== LOC567531, LOC567531 protein, Danio rerio ==

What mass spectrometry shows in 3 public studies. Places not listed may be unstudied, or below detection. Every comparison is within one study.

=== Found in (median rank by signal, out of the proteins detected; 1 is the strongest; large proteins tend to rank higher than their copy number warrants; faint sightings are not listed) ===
  embryo | #2800 of 7700 (1 study)
  larval trunk | #2500 of 5700 (1 study)
  larva | #3200 of 6000 (1 study)